== Chlamydomonas reinhardtii CHLRE_17g702900v5, GPR1/FUN34/yaaH family protein ==

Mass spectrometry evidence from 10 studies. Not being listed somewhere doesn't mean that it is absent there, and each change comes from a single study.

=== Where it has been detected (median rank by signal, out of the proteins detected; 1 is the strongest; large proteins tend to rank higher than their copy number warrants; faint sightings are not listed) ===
  cultured cells | no. 1100 of 3100 (8 studies, middle half 600 to 1500)

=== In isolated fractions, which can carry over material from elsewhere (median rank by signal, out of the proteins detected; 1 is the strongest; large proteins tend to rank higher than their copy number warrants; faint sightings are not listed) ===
  thylakoids, BN-PAGE gel region | no. 88 of 820 (1 study)
  cultured cells, membranes | no. 300 of 1800 (1 study)
  cultured cells, thylakoid membranes | no. 360 of 1300 (1 study)

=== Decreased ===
  Chlamydomonas reinhardtii cells grown photoautotrophically in TP medium (strains CC-124, CC-125 and CC-4375 IFT46::YFP) | high light for 24 h vs normal light | 3.5x (n=12)

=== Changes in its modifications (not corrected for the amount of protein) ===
  S12 phosphorylation (CHLRE_17g702900v5): Chlamydomonas reinhardtii cells | PetD ΔN vs wild type | 2.3x lower (n=4)